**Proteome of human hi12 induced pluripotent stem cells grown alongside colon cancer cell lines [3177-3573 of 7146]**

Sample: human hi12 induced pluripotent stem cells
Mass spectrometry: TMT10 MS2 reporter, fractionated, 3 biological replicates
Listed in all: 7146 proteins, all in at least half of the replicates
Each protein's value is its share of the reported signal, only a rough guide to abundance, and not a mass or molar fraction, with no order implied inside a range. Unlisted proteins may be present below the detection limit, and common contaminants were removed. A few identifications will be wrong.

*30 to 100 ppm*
Alpha-1B-glycoprotein (A1BG); Aladin (AAAS); Phosphatidylserine lipase ABHD16A (ABHD16A); Active breakpoint cluster region-related protein (ABR); Actin-related protein 10 (ACTR10); Acylglycerol kinase, mitochondrial (AGK); A-kinase anchor protein 1, mitochondrial (AKAP1); Aflatoxin B1 aldehyde reductase member 2 (AKR7A2); Ankyrin repeat and MYND domain-containing protein 2 (ANKMY2).
Anoctamin-6 (ANO6); Acidic leucine-rich nuclear phosphoprotein 32 family member E (ANP32E); AP-1 complex subunit mu-1 (AP1M1); Methylthioribulose-1-phosphate dehydratase (APIP); ADP-ribosylation factor 1 (ARF1/ARF3); Rho GTPase-activating protein 12 (ARHGAP12); Rho GTPase-activating protein 21 (ARHGAP21); Rho GTPase-activating protein 4 (ARHGAP4); Abnormal spindle-like microcephaly-associated protein (ASPM).
Argininosuccinate synthase (ASS1); ATPase family AAA domain-containing protein 5 (ATAD5); Arginyl-tRNA--protein transferase 1 (ATE1); Autophagy protein 5 (ATG5); Atlastin-3 (ATL3); ATP synthase F(0) complex subunit g, mitochondrial (ATP5MG); Renin receptor (ATP6AP2); Serine/threonine-protein kinase ATR (ATR); Autism susceptibility gene 2 protein (AUTS2).
BRISC and BRCA1-A complex member 1 (BABAM1); Transcription regulator protein BACH1 (BACH1); BCL-6 corepressor (BCOR); Baculoviral IAP repeat-containing protein 2 (BIRC2); Breast cancer type 1 susceptibility protein (BRCA1); Breast cancer type 2 susceptibility protein (BRCA2); Fanconi anemia group J protein (BRIP1); Breast cancer metastasis-suppressor 1-like protein (BRMS1L); BRO1 domain-containing protein BROX (BROX).
Peregrin (BRPF1); BSD domain-containing protein 1 (BSDC1); Protein C10 (C12orf57); UPF0729 protein C18orf32 (C18orf32); Calcium-binding and coiled-coil domain-containing protein 1 (CALCOCO1); Calcium-binding and coiled-coil domain-containing protein 2 (CALCOCO2); Carnosine N-methyltransferase (CARNMT1); Catalase (CAT); Coiled-coil domain-containing protein 50 (CCDC50).
Coiled-coil domain-containing protein 90B, mitochondrial (CCDC90B); CCN family member 2 (CCN2); G2/mitotic-specific cyclin-B2 (CCNB2); Copper chaperone for superoxide dismutase (CCS); CD9 antigen (CD9); Serine/threonine-protein kinase MRCK alpha (CDC42BPA); Cell division cycle-associated protein 3 (CDCA3); Centrosome-associated protein 350 (CEP350); Centrosomal protein of 41 kDa (CEP41).
Centrosomal protein 43 (CEP43); Centrosomal protein of 55 kDa (CEP55); Centrosomal protein of 97 kDa (CEP97); Centrin-3 (CETN3); Cofilin-2 (CFL2); Choline kinase alpha (CHKA); Rab proteins geranylgeranyltransferase component A 2 (CHML); Carbohydrate sulfotransferase 14 (CHST14); Methylosome subunit pICln (CLNS1A).
Calsyntenin-1 (CLSTN1); C-Maf-inducing protein (CMIP); Cytochrome c oxidase assembly factor 3 homolog, mitochondrial (COA3); Conserved oligomeric Golgi complex subunit 3 (COG3); Conserved oligomeric Golgi complex subunit 8 (COG8); COP9 signalosome complex subunit 7a (COPS7A); Probable serine carboxypeptidase CPVL (CPVL); Tyrosine-protein kinase CSK (CSK); Casein kinase II subunit beta (CSNK2B).
CUE domain-containing protein 2 (CUEDC2); Pre-mRNA-splicing factor CWC25 homolog (CWC25); Aspartate--tRNA ligase, mitochondrial (DARS2); Acyl-CoA-binding protein (DBI); Dynactin subunit 3 (DCTN3); Dynactin subunit 4 (DCTN4); dCTP pyrophosphatase 1 (DCTPP1); DCN1-like protein 1 (DCUN1D1); ATP-dependent DNA helicase DDX31 (DDX31).
Differentially expressed in FDCP 6 homolog (DEF6); Diacylglycerol kinase alpha (DGKA); Diacylglycerol kinase zeta (DGKZ); Dehydrogenase/reductase SDR family member 7 (DHRS7); Probable ATP-dependent RNA helicase DHX40 (DHX40); Dimethyladenosine transferase (DIMT1); Rho GTPase-activating protein 7 (DLC1); DnaJ homolog subfamily C member 1 (DNAJC1); Diphthine methyl ester synthase (DPH5).
Developmentally-regulated GTP-binding protein 2 (DRG2); tRNA-dihydrouridine(20) synthase [NAD(P)+]-like (DUS2); Cytoplasmic dynein 2 heavy chain 1 (DYNC2H1); E3 ubiquitin-protein ligase DZIP3 (DZIP3); Transcription factor E2F5 (E2F5); Endothelin-converting enzyme 1 (ECE1); Enoyl-CoA delta isomerase 1, mitochondrial (ECI1); Polycomb protein EED (EED); EF-hand domain-containing protein D2 (EFHD2).
Epidermal growth factor receptor (EGFR); Eukaryotic translation initiation factor 1 (EIF1); Translation initiation factor eIF2B subunit beta (EIF2B2); EARP and GARP complex-interacting protein 1 (EIPR1); Elongin-C (ELOC); Enolase-phosphatase E1 (ENOPH1); Ectonucleotide pyrophosphatase/phosphodiesterase family member 1 (ENPP1); Alpha-endosulfine (ENSA); Extended synaptotagmin-2 (ESYT2).
Exosome complex component CSL4 (EXOSC1); Exosome complex component RRP41 (EXOSC4); Exostosin-like 3 (EXTL3); Protein FAM91A1 (FAM91A1); Fatty acyl-CoA reductase 1 (FAR1); FERM, ARHGEF and pleckstrin domain-containing protein 1 (FARP1); FAST kinase domain-containing protein 5, mitochondrial (FASTKD5); Ferrochelatase, mitochondrial (FECH); Four and a half LIM domains protein 3 (FHL3).
Mitochondrial fission 1 protein (FIS1); Folliculin (FLCN); Formin-like protein 3 (FMNL3); Fructosamine-3-kinase (FN3K); Alpha-ketoglutarate-dependent dioxygenase FTO (FTO); RNA-binding protein FXR2 (FXR2); Lysosomal alpha-glucosidase (GAA); H/ACA ribonucleoprotein complex subunit 1 (GAR1); Glutamate--cysteine ligase regulatory subunit (GCLM).
Ganglioside-induced differentiation-associated protein 1 (GDAP1); Growth hormone-inducible transmembrane protein (GHITM); ARF GTPase-activating protein GIT2 (GIT2); Beta-galactosidase (GLB1); Lactoylglutathione lyase (GLO1); GEM-interacting protein (GMIP); Mannose-1-phosphate guanylyltransferase regulatory subunit alpha (GMPPA); Guanine nucleotide-binding protein subunit alpha-11 (GNA11); Bifunctional UDP-N-acetylglucosamine 2-epimerase/N-acetylmannosamine kinase (GNE).
Guanine nucleotide-binding protein G(I)/G(S)/G(O) subunit gamma-5 (GNG5); GON-4-like protein (GON4L); GPALPP motifs-containing protein 1 (GPALPP1); Probable glutathione peroxidase 8 (GPX8); Beta-adrenergic receptor kinase 1 (GRK2); Genetic suppressor element 1 (GSE1); Transcription initiation factor IIB (GTF2B); General transcription factor IIH subunit 1 (GTF2H1); General transcription factor IIH subunit 2-like protein (GTF2H2C/GTF2H2).
Histone H1.2 (H1-2); Histone H2A type 2-A (H2AC18/H2AC20); HAUS augmin-like complex subunit 7 (HAUS7); Histone deacetylase 7 (HDAC7); HEAT repeat-containing protein 5B (HEATR5B); Probable E3 ubiquitin-protein ligase HERC4 (HERC4); Adenosine 5'-monophosphoramidase HINT1 (HINT1); Abasic site processing protein HMCES (HMCES); Non-histone chromosomal protein HMG-14 (HMGN1).
BLOC-2 complex member HPS6 (HPS6); Islet cell autoantigen 1 (ICA1); Isocitrate dehydrogenase [NAD] subunit beta, mitochondrial (IDH3B); Immunoglobulin superfamily member 8 (IGSF8); Type II inositol 1,4,5-trisphosphate 5-phosphatase (INPP5B); Integrator complex subunit 12 (INTS12); Integrator complex subunit 4 (INTS4); Importin-8 (IPO8); Ras GTPase-activating-like protein IQGAP3 (IQGAP3).
Interferon-stimulated 20 kDa exonuclease-like 2 (ISG20L2); E3 ubiquitin-protein ligase KCMF1 (KCMF1); KH domain-containing, RNA-binding, signal transduction-associated protein 3 (KHDRBS3); Uncharacterized protein KIAA1143 (KIAA1143); Kinesin-like protein KIF18A (KIF18A); Kinesin-like protein KIF1C (KIF1C); Importin subunit alpha-5 (KPNA1); Keratin, type II cytoskeletal 7 (KRT7); L-2-hydroxyglutarate dehydrogenase, mitochondrial (L2HGDH).
Serine beta-lactamase-like protein LACTB, mitochondrial (LACTB); Lysosome-associated membrane glycoprotein 2 (LAMP2); La-related protein 7 (LARP7); Leukocyte receptor cluster member 8 (LENG8); Low-density lipoprotein receptor-related protein 8 (LRP8); Leucine-rich repeat-containing protein 42 (LRRC42); U6 snRNA-associated Sm-like protein LSm2 (LSM2); U6 snRNA-associated Sm-like protein LSm6 (LSM6); E3 ubiquitin-protein transferase MAEA (MAEA).
Protein MAK16 homolog (MAK16); Mucosa-associated lymphoid tissue lymphoma translocation protein 1 (MALT1); Microtubule-associated protein 1A (MAP1A); Dual specificity mitogen-activated protein kinase kinase 4 (MAP2K4); Mitogen-activated protein kinase 14 (MAPK14); MAP kinase-activated protein kinase 3 (MAPKAPK3); Myc-associated zinc finger protein (MAZ); Membrane-bound acylglycerophosphatidylinositol O-acyltransferase MBOAT7 (MBOAT7); Protein MCM10 homolog (MCM10).
Mediator of RNA polymerase II transcription subunit 20 (MED20); Mediator of RNA polymerase II transcription subunit 22 (MED22); Mediator of RNA polymerase II transcription subunit 23 (MED23); Mediator of RNA polymerase II transcription subunit 6 (MED6); Mediator of RNA polymerase II transcription subunit 8 (MED8); Mitochondrial fission factor (MFF); [F-actin]-monooxygenase MICAL3 (MICAL3); Calcium uptake protein 1, mitochondrial (MICU1); Mitochondrial dynamics protein MIEF1 (MIEF1).
Multiple inositol polyphosphate phosphatase 1 (MINPP1); CDK-activating kinase assembly factor MAT1 (MNAT1); Large ribosomal subunit protein uL13m (MRPL13); Large ribosomal subunit protein mL53 (MRPL53); Small ribosomal subunit protein uS2m (MRPS2); Small ribosomal subunit protein mS23 (MRPS23); Small ribosomal subunit protein uS7m (MRPS7); Mitochondrial carrier homolog 1 (MTCH1); Mitochondrial ribosome-associated GTPase 1 (MTG1).
5-formyltetrahydrofolate cyclo-ligase (MTHFS); Phosphatidylinositol-3-phosphate phosphatase MTMR1 (MTMR1); Myeloid-derived growth factor (MYDGF); Myosin regulatory light polypeptide 9 (MYL9); N-alpha-acetyltransferase 16, NatA auxiliary subunit (NAA16); Nicotinate phosphoribosyltransferase (NAPRT); SH2/SH3 adapter protein NCK1 (NCK1); Nuclear receptor coactivator 4 (NCOA4); Nuclear distribution protein nudE homolog 1 (NDE1).
Cytochrome c oxidase subunit NDUFA4 (NDUFA4); NADH dehydrogenase [ubiquinone] 1 alpha subcomplex subunit 9, mitochondrial (NDUFA9); NADH dehydrogenase [ubiquinone] iron-sulfur protein 8, mitochondrial (NDUFS8); Adaptin ear-binding coat-associated protein 2 (NECAP2); Neuralized-like protein 4 (NEURL4); Merlin (NF2); Cysteine desulfurase (NFS1); Transcriptional repressor NF-X1 (NFX1); Neuroguidin (NGDN).
Peptide-N(4)-(N-acetyl-beta-glucosaminyl)asparagine amidase (NGLY1); NHS-like protein 3 (NHSL3); MKI67 FHA domain-interacting nucleolar phosphoprotein (NIFK); NK-tumor recognition protein (NKTR); Carboxyl-terminal PDZ ligand of neuronal nitric oxide synthase protein (NOS1AP); Neurogenic locus notch homolog protein 1 (NOTCH1); RNA-binding protein Nova-1 (NOVA1); NPC intracellular cholesterol transporter 1 (NPC1); Ribosome biogenesis protein NSA2 homolog (NSA2).
Non-structural maintenance of chromosomes element 3 homolog (NSMCE3); Nucleolar and spindle-associated protein 1 (NUSAP1); Nucleoredoxin (NXN); ADP-ribose glycohydrolase OARD1 (OARD1); Centriole and centriolar satellite protein OFD1 (OFD1); Origin recognition complex subunit 4 (ORC4); Oxysterol-binding protein-related protein 11 (OSBPL11); Serine/threonine-protein kinase PAK 4 (PAK4); Pantothenate kinase 1 (PANK1).
4'-phosphopantetheine phosphatase (PANK4); Protein mono-ADP-ribosyltransferase PARP4 (PARP4); Propionyl-CoA carboxylase beta chain, mitochondrial (PCCB); Pericentrin (PCNT); Programmed cell death protein 2-like (PDCD2L); PDZ and LIM domain protein 2 (PDLIM2); [Pyruvate dehydrogenase [acetyl-transferring]]-phosphatase 1, mitochondrial (PDP1); Prefoldin subunit 1 (PFDN1); 6-phosphogluconolactonase (PGLS).
Membrane-associated progesterone receptor component 2 (PGRMC2); PHD finger protein 23 (PHF23); Phytanoyl-CoA dioxygenase, peroxisomal (PHYH); Phosphatidylinositol 3-kinase catalytic subunit type 3 (PIK3C3); Xaa-Arg dipeptidase (PM20D2); Purine nucleoside phosphorylase (PNP); Protein O-glucosyltransferase 3 (POGLUT3); DNA polymerase subunit gamma-1 (POLG); DNA-directed RNA polymerases I, II, and III subunit RPABC1 (POLR2E).
DNA-directed RNA polymerase III subunit RPC6 (POLR3F); POU domain, class 5, transcription factor 1 (POU5F1/POU5F1B); Inositol hexakisphosphate and diphosphoinositol-pentakisphosphate kinase 2 (PPIP5K2); Serine/threonine-protein phosphatase PP1-beta catalytic subunit (PPP1CB); Neurabin-1 (PPP1R9A); Serine/threonine-protein phosphatase 2A regulatory subunit B'' subunit beta (PPP2R3B); Serine/threonine-protein phosphatase 2A 56 kDa regulatory subunit epsilon isoform (PPP2R5E); Serine/threonine-protein phosphatase 4 catalytic subunit (PPP4C); Palmitoyl-protein thioesterase 1 (PPT1).
Prolyl endopeptidase-like (PREPL); 5'-AMP-activated protein kinase catalytic subunit alpha-1 (PRKAA1); Pre-mRNA-processing factor 39 (PRPF39); Ribose-phosphate pyrophosphokinase 2 (PRPS2); Proline-rich protein 12 (PRR12); Peroxiredoxin-like 2A (PRXL2A); 26S proteasome non-ATPase regulatory subunit 9 (PSMD9); N-acetyltaurine hydrolase (PTER); Receptor-type tyrosine-protein phosphatase F (PTPRF).
Receptor-type tyrosine-protein phosphatase kappa (PTPRK); Nicotinate-nucleotide pyrophosphorylase [carboxylating] (QPRT); Transcriptional regulator QRICH1 (QRICH1); Queuine tRNA-ribosyltransferase accessory subunit 2 (QTRT2); Ras-related protein Rab-1B (RAB1B); UV excision repair protein RAD23 homolog A (RAD23A); Ran-binding protein 9 (RANBP9); Rap guanine nucleotide exchange factor 6 (RAPGEF6); Ras-associated and pleckstrin homology domains-containing protein 1 (RAPH1).
Ras GTPase-activating protein nGAP (RASAL2); Histone-binding protein RBBP7 (RBBP7); RNA binding protein fox-1 homolog (RBFOX2); RNA 3'-terminal phosphate cyclase-like protein (RCL1); ATP-dependent DNA helicase Q5 (RECQL5); Chaperone Ric-8A (RIC8A); 2-iminobutanoate/2-iminopropanoate deaminase (RIDA); Regulator of microtubule dynamics protein 1 (RMDN1); Ribonuclease H2 subunit B (RNASEH2B).
E3 ubiquitin-protein ligase RNF114 (RNF114); mRNA-capping enzyme (RNGTT); Ribulose-phosphate 3-epimerase (RPE/RPEL1); Ras-responsive element-binding protein 1 (RREB1); NAD(P)H oxidoreductase RTN4IP1, mitochondrial (RTN4IP1); Protein RUFY3 (RUFY3); Sex comb on midleg-like protein 2 (SCML2); Retinoid-inducible serine carboxypeptidase (SCPEP1); Protein transport protein Sec61 subunit beta (SEC61B).
Selenocysteine insertion sequence-binding protein 2 (SECISBP2); Protein sel-1 homolog 1 (SEL1L); Sentrin-specific protease 3 (SENP3); Sentrin-specific protease 6 (SENP6); Neuronal-specific septin-3 (SEPTIN3); Splicing factor 3B subunit 4 (SF3B4); Scm-like with four MBT domains protein 1 (SFMBT1); 14-3-3 protein sigma (SFN); Superkiller complex protein 2 (SKIC2).
Solute carrier family 12 member 2 (SLC12A2); Mitochondrial ornithine transporter 1 (SLC25A15); Equilibrative nucleoside transporter 1 (SLC29A1); Large neutral amino acids transporter small subunit 1 (SLC7A5); Large neutral amino acids transporter small subunit 2 (SLC7A8); Mothers against decapentaplegic homolog 5 (SMAD5/SMAD1); Nonsense-mediated mRNA decay factor SMG8 (SMG8); snRNA-activating protein complex subunit 4 (SNAPC4); Beta-1-syntrophin (SNTB1).
Snurportin-1 (SNUPN); Sorting nexin-18 (SNX18); Sorting nexin-3 (SNX3); Superoxide dismutase [Mn], mitochondrial (SOD2); Transcription factor SOX-13 (SOX13); Transcription factor Sp1 (SP1); Signal peptidase complex subunit 2 (SPCS2); Signal peptidase complex subunit 3 (SPCS3); Sterol regulatory element-binding protein 2 (SREBF2).
Signal recognition particle 19 kDa protein (SRP19); Translocon-associated protein subunit delta (SSR4); STAM-binding protein (STAMBP); Serine/threonine-protein kinase 38 (STK38); Stomatin (STOM); Striatin-interacting protein 1 (STRIP1); Striatin-4 (STRN4); Syntaxin-5 (STX5); Sin3 histone deacetylase corepressor complex component SDS3 (SUDS3).
Small vasohibin-binding protein (SVBP); Synapse-associated protein 1 (SYAP1); Synapsin-1 (SYN1); Synaptojanin-2 (SYNJ2); Serine/threonine-protein kinase TAO2 (TAOK2); TBC1 domain family member 9B (TBC1D9B); Ribosome quality control complex subunit TCF25 (TCF25); Transcription factor 7-like 2 (TCF7L2); Transcription factor Dp-2 (TFDP2).
Cytotoxic granule associated RNA binding protein TIA1 (TIA1); Transmembrane protein 87A (TMEM87A); Thymosin beta-4 (TMSB4X); Thioredoxin-related transmembrane protein 1 (TMX1); DNA topoisomerase 2-binding protein 1 (TOPBP1); Torsin-1A-interacting protein 2 (TOR1AIP2); Quinone oxidoreductase PIG3 (TP53I3); EKC/KEOPS complex subunit TP53RK (TP53RK); Transformer-2 protein homolog alpha (TRA2A).
Tripartite motif-containing protein 2 (TRIM2); E3 ubiquitin-protein ligase TRIM41 (TRIM41); Triple functional domain protein (TRIO); Activating signal cointegrator 1 (TRIP4); tRNA dimethylallyltransferase (TRIT1); tRNA methyltransferase 10 homolog A (TRMT10A); tRNA (uracil-5-)-methyltransferase homolog A (TRMT2A); Testis-specific Y-encoded-like protein 1 (TSPYL1); Testis-specific Y-encoded-like protein 5 (TSPYL5).
Tetratricopeptide repeat protein 17 (TTC17); Ubiquitin-associated domain-containing protein 1 (UBAC1); SUMO-conjugating enzyme UBC9 (UBE2I); Ubiquitin-conjugating enzyme E2 Q1 (UBE2Q1); Ubiquitin conjugation factor E4 A (UBE4A); E3 ubiquitin-protein ligase UBR1 (UBR1); E3 ubiquitin-protein ligase UHRF2 (UHRF2); Protein unc-119 homolog B (UNC119B); Protein unc-13 homolog B (UNC13B).
Ubiquinol-cytochrome c reductase complex assembly factor 2 (UQCC2); Ubiquitin carboxyl-terminal hydrolase 13 (USP13); Ubiquitin carboxyl-terminal hydrolase 33 (USP33); Vacuolar protein sorting-associated protein 26A (VPS26A); Vacuolar protein sorting-associated protein 29 (VPS29); Vesicle transport through interaction with t-SNAREs homolog 1B (VTI1B); WAS protein family homolog 2 (WASH2P/WASH3P/WASH6P/…); Actin nucleation-promoting factor WASL (WASL); WD repeat-containing protein 37 (WDR37).
Protein Wiz (WIZ); ATPase WRNIP1 (WRNIP1); YEATS domain-containing protein 2 (YEATS2); Zinc finger and BTB domain-containing protein 24 (ZBTB24); Zinc finger CCHC domain-containing protein 17 (ZCCHC17); mRNA decay activator protein ZFP36L1 (ZFP36L1); Zinc finger FYVE domain-containing protein 16 (ZFYVE16); Zinc finger protein 219 (ZNF219); Zinc finger protein 292 (ZNF292).
NFX1-type zinc finger-containing protein 1 (ZNFX1).